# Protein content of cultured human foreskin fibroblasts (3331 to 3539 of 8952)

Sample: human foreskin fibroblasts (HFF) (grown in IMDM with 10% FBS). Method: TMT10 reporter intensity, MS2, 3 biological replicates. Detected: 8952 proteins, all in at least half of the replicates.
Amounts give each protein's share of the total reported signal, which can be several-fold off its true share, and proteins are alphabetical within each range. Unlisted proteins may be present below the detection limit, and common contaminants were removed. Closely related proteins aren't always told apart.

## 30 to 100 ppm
Gene,Protein id,Protein name
ABCC4,O15439,ATP-binding cassette sub-family C member 4
ABL1,P00519,Tyrosine-protein kinase ABL1
ABLIM1,O14639,Actin-binding LIM protein 1
ACADSB,P45954,"Short/branched chain specific acyl-CoA dehydrogenase, mitochondrial"
AFF4,Q9UHB7,AF4/FMR2 family member 4
AFG2B,Q9BVQ7,ATPase family gene 2 protein homolog B
AGO1,Q9UL18,Protein argonaute-1
AKAP11,Q9UKA4,A-kinase anchor protein 11
AKAP17A,Q02040,A-kinase anchor protein 17A
ALAD,P13716,Delta-aminolevulinic acid dehydratase
ALG1,Q9BT22,Chitobiosyldiphosphodolichol beta-mannosyltransferase
ALG9,Q9H6U8,"Alpha-1,2-mannosyltransferase ALG9"
AMOT,Q4VCS5,Angiomotin
AMPH,P49418,Amphiphysin
AP1S1,P61966,AP-1 complex subunit sigma-1A
ARMC1,Q9NVT9,Armadillo repeat-containing protein 1
ARPC5L,Q9BPX5,Actin-related protein 2/3 complex subunit 5-like protein
ATP6V1F,Q16864,V-type proton ATPase subunit F
AVEN,Q9NQS1,Cell death regulator Aven
AVL9,Q8NBF6,Late secretory pathway protein AVL9 homolog
BABAM2,Q9NXR7,BRISC and BRCA1-A complex member 2
BCL9L,Q86UU0,B-cell CLL/lymphoma 9-like protein
BLTP3B,A0JNW5,Bridge-like lipid transfer protein family member 3B
BSDC1,Q9NW68,BSD domain-containing protein 1
BTF3L4,Q96K17,Transcription factor BTF3 homolog 4
CABIN1,Q9Y6J0,Calcineurin-binding protein cabin-1
CASC3,O15234,Protein CASC3
CD46,P15529,Membrane cofactor protein
CDC123,O75794,Translation initiation factor eIF2 assembly protein
CDK16,Q00536,Cyclin-dependent kinase 16
CDK5RAP2,Q96SN8,CDK5 regulatory subunit-associated protein 2
CEP170B,Q9Y4F5,Centrosomal protein of 170 kDa protein B
CEP43,O95684,Centrosomal protein 43
CFAP20,Q9Y6A4,Cilia- and flagella-associated protein 20
CHAF1B,Q13112,Chromatin assembly factor 1 subunit B
CHID1,Q9BWS9,Chitinase domain-containing protein 1
CHM,P24386,Rab proteins geranylgeranyltransferase component A 1
CHMP5,Q9NZZ3,Charged multivesicular body protein 5
CHP1,Q99653,Calcineurin B homologous protein 1
CLSTN1,O94985,Calsyntenin-1
COMMD10,Q9Y6G5,COMM domain-containing protein 10
COMMD6,Q7Z4G1,COMM domain-containing protein 6
COPZ1,P61923,Coatomer subunit zeta-1
CORO1A,P31146,Coronin-1A
CPOX,P36551,"Oxygen-dependent coproporphyrinogen-III oxidase, mitochondrial"
CTBP2,P56545,C-terminal-binding protein 2
CXCL12,P48061,Stromal cell-derived factor 1
CYB5B,O43169,Cytochrome b5 type B
CYP20A1,Q6UW02,Cytochrome P450 20A1
DAZAP1,Q96EP5,DAZ-associated protein 1
DCAF13,Q9NV06,DDB1- and CUL4-associated factor 13
DDRGK1,Q96HY6,DDRGK domain-containing protein 1
DDX47,Q9H0S4,Probable ATP-dependent RNA helicase DDX47
DDX51,Q8N8A6,ATP-dependent RNA helicase DDX51
DENND10/DENND10P1,Q8TCE6,DENN domain-containing protein 10
DHRS7B,Q6IAN0,Dehydrogenase/reductase SDR family member 7B
DIAPH3,Q9NSV4,Protein diaphanous homolog 3
DMAP1,Q9NPF5,DNA methyltransferase 1-associated protein 1
DSN1,Q9H410,Kinetochore-associated protein DSN1 homolog
EDRF1,Q3B7T1,Erythroid differentiation-related factor 1
EIF4E2,O60573,Eukaryotic translation initiation factor 4E type 2
EMC3,Q9P0I2,ER membrane protein complex subunit 3
EMG1,Q92979,Ribosomal RNA small subunit methyltransferase NEP1
EXTL3,O43909,Exostosin-like 3
FAM120B,Q96EK7,Constitutive coactivator of peroxisome proliferator-activated receptor gamma
FAM83G,A6ND36,Protein FAM83G
FIS1,Q9Y3D6,Mitochondrial fission 1 protein
FLT1,P17948,Vascular endothelial growth factor receptor 1
FNBP1L,Q5T0N5,Formin-binding protein 1-like
FTL,P02792,Ferritin light chain
GINS1,Q14691,DNA replication complex GINS protein PSF1
GLDC,P23378,"Glycine dehydrogenase (decarboxylating), mitochondrial"
GLMN,Q92990,Glomulin
GM2A,P17900,Ganglioside GM2 activator
GMPR2,Q9P2T1,GMP reductase 2
GSDME,O60443,Gasdermin-E
GSTCD,Q8NEC7,Glutathione S-transferase C-terminal domain-containing protein
GTPBP6,O43824,Putative GTP-binding protein 6
HEATR5B,Q9P2D3,HEAT repeat-containing protein 5B
HMGN2,P05204,Non-histone chromosomal protein HMG-17
HSPE1,P61604,"10 kDa heat shock protein, mitochondrial"
IFT27,Q9BW83,Intraflagellar transport protein 27 homolog
IGFBP7,Q16270,Insulin-like growth factor-binding protein 7
INA,Q16352,Alpha-internexin
INTS11,Q5TA45,Integrator complex subunit 11
INTS3,Q68E01,Integrator complex subunit 3
INTS4,Q96HW7,Integrator complex subunit 4
IREB2,P48200,Iron-responsive element-binding protein 2
ITPKC,Q96DU7,Inositol-trisphosphate 3-kinase C
ITPR2,Q14571,"Inositol 1,4,5-trisphosphate-gated calcium channel ITPR2"
KDELR1/KDELR2,P24390,ER lumen protein-retaining receptor 1
KRI1,Q8N9T8,Protein KRI1 homolog
LANCL2,Q9NS86,LanC-like protein 2
LDLR,P01130,Low-density lipoprotein receptor
LPCAT2,Q7L5N7,Lysophosphatidylcholine acyltransferase 2
LSM4,Q9Y4Z0,U6 snRNA-associated Sm-like protein LSm4
LTV1,Q96GA3,Protein LTV1 homolog
LUC7L,Q9NQ29,Putative RNA-binding protein Luc7-like 1
LYPLAL1,Q5VWZ2,Lysophospholipase-like protein 1
MAP4K5,Q9Y4K4,Mitogen-activated protein kinase kinase kinase kinase 5
MAPRE3,Q9UPY8,Microtubule-associated protein RP/EB family member 3
MECP2,P51608,Methyl-CpG-binding protein 2
MED12,Q93074,Mediator of RNA polymerase II transcription subunit 12
MED24,O75448,Mediator of RNA polymerase II transcription subunit 24
METTL16,Q86W50,RNA N(6)-adenosine-methyltransferase METTL16
MRPL10,Q7Z7H8,Large ribosomal subunit protein uL10m
MRPL16,Q9NX20,Large ribosomal subunit protein uL16m
MRPL46,Q9H2W6,Large ribosomal subunit protein mL46
MRPL47,Q9HD33,Large ribosomal subunit protein uL29m
MRPL9,Q9BYD2,Large ribosomal subunit protein bL9m
MT-CO2,P00403,Cytochrome c oxidase subunit 2
MTCL2,O94964,Microtubule cross-linking factor 2
MTMR1,Q13613,Phosphatidylinositol-3-phosphate phosphatase MTMR1
MTMR6,Q9Y217,"Phosphatidylinositol-3,5-bisphosphate 3-phosphatase MTMR6"
NCK2,O43639,Cytoplasmic protein NCK2
NFS1,Q9Y697,Cysteine desulfurase
NISCH,Q9Y2I1,Nischarin
NOM1,Q5C9Z4,Nucleolar MIF4G domain-containing protein 1
NOP16,Q9Y3C1,Nucleolar protein 16
NSD3,Q9BZ95,Histone-lysine N-methyltransferase NSD3
NUP43,Q8NFH3,Nucleoporin Nup43
NUSAP1,Q9BXS6,Nucleolar and spindle-associated protein 1
PAXX,Q9BUH6,Protein PAXX
PDPK1/PDPK2P,O15530,3-phosphoinositide-dependent protein kinase 1
PDZRN3,Q9UPQ7,E3 ubiquitin-protein ligase PDZRN3
PEX14,O75381,Peroxisomal membrane protein PEX14
PHAX,Q9H814,Phosphorylated adapter RNA export protein
PIBF1,Q8WXW3,Progesterone-induced-blocking factor 1
PIGK,Q92643,GPI-anchor transamidase
PKD2,Q13563,Polycystin-2
PODXL,O00592,Podocalyxin
POLA2,Q14181,DNA polymerase alpha subunit B
POLR3C,Q9BUI4,DNA-directed RNA polymerase III subunit RPC3
PPP2R1B,P30154,Serine/threonine-protein phosphatase 2A 65 kDa regulatory subunit A beta isoform
PPT1,P50897,Palmitoyl-protein thioesterase 1
PRIM2,P49643,DNA primase large subunit
PRKAR2B,P31323,cAMP-dependent protein kinase type II-beta regulatory subunit
PRKCI,P41743,Protein kinase C iota type
PRMT3,O60678,Protein arginine N-methyltransferase 3
PRPF39,Q86UA1,Pre-mRNA-processing factor 39
PSPH,P78330,Phosphoserine phosphatase
PSTPIP2,Q9H939,Proline-serine-threonine phosphatase-interacting protein 2
PTGFRN,Q9P2B2,Prostaglandin F2 receptor negative regulator
RAB11FIP1,Q6WKZ4,Rab11 family-interacting protein 1
RILPL1,Q5EBL4,RILP-like protein 1
RIN1,Q13671,Ras and Rab interactor 1
RIPOR1,Q6ZS17,Rho family-interacting cell polarization regulator 1
ROBO1,Q9Y6N7,Roundabout homolog 1
RPP38,P78345,Ribonuclease P protein subunit p38
RPTOR,Q8N122,Regulatory-associated protein of mTOR
RRP1,P56182,Ribosomal RNA processing protein 1 homolog A
RTF2,Q9BY42,Replication termination factor 2
SCAF4,O95104,SR-related and CTD-associated factor 4
SCFD2,Q8WU76,Sec1 family domain-containing protein 2
SELENON,Q9NZV5,Selenoprotein N
SENP3,Q9H4L4,Sentrin-specific protease 3
SEPHS1,P49903,"Selenide, water dikinase 1"
SFSWAP,Q12872,"Splicing factor, suppressor of white-apricot homolog"
SHPK,Q9UHJ6,Sedoheptulokinase
SLC30A1,Q9Y6M5,Proton-coupled zinc antiporter SLC30A1
SLIRP,Q9GZT3,"SRA stem-loop-interacting RNA-binding protein, mitochondrial"
SMARCE1,Q969G3,SWI/SNF-related matrix-associated actin-dependent regulator of chromatin subfamily E member 1
SNAPIN,O95295,SNARE-associated protein Snapin
SNX8,Q9Y5X2,Sorting nexin-8
SORBS2,O94875,Sorbin and SH3 domain-containing protein 2
SPG7,Q9UQ90,Mitochondrial inner membrane m-AAA protease component paraplegin
SPIN1,Q9Y657,Spindlin-1
SPINT1,O43278,Kunitz-type protease inhibitor 1
SPTY2D1,Q68D10,Protein SPT2 homolog
SRSF4,Q08170,Serine/arginine-rich splicing factor 4
SSR1,P43307,Translocon-associated protein subunit alpha
STOML2,Q9UJZ1,"Stomatin-like protein 2, mitochondrial"
SUPV3L1,Q8IYB8,"ATP-dependent RNA helicase SUPV3L1, mitochondrial"
SYT1,P21579,Synaptotagmin-1
TACC2,O95359,Transforming acidic coiled-coil-containing protein 2
TAOK2,Q9UL54,Serine/threonine-protein kinase TAO2
TATDN1,Q6P1N9,Deoxyribonuclease TATDN1
TBC1D10B,Q4KMP7,TBC1 domain family member 10B
TBCC,Q15814,Tubulin-specific chaperone C
TBRG4,Q969Z0,FAST kinase domain-containing protein 4
TECPR2,O15040,Tectonin beta-propeller repeat-containing protein 2
TERF2IP,Q9NYB0,Telomeric repeat-binding factor 2-interacting protein 1
TFCP2,Q12800,Alpha-globin transcription factor CP2
TMEM109,Q9BVC6,Voltage-gated monoatomic cation channel TMEM109
TMEM119,Q4V9L6,Transmembrane protein 119
TMEM131,Q92545,Transmembrane protein 131
TMSB4X,P62328,Thymosin beta-4
TNPO2,O14787,Transportin-2
TP53BP2,Q13625,Apoptosis-stimulating of p53 protein 2
TP53RK,Q96S44,EKC/KEOPS complex subunit TP53RK
TRAPPC9,Q96Q05,Trafficking protein particle complex subunit 9
TRIM21,P19474,E3 ubiquitin-protein ligase TRIM21
TTN,Q8WZ42,Titin
TXNDC9,O14530,Thioredoxin domain-containing protein 9
UBE2L3/UBE2L5,P68036,Ubiquitin-conjugating enzyme E2 L3
UBL5,Q9BZL1,Ubiquitin-like protein 5
UEVLD,Q8IX04,Ubiquitin-conjugating enzyme E2 variant 3
UFM1,P61960,Ubiquitin-fold modifier 1
UFSP2,Q9NUQ7,Ufm1-specific protease 2
VAT1L,Q9HCJ6,Synaptic vesicle membrane protein VAT-1 homolog-like
VPS41,P49754,Vacuolar protein sorting-associated protein 41 homolog
VPS51,Q9UID3,Vacuolar protein sorting-associated protein 51 homolog
XXYLT1,Q8NBI6,Xyloside xylosyltransferase 1
YEATS2,Q9ULM3,YEATS domain-containing protein 2
ZCCHC8,Q6NZY4,Zinc finger CCHC domain-containing protein 8
ZMAT2,Q96NC0,Zinc finger matrin-type protein 2
ZMYM1,Q5SVZ6,Zinc finger MYM-type protein 1
ZNF598,Q86UK7,E3 ubiquitin-protein ligase ZNF598
ZNF609,O15014,Zinc finger protein 609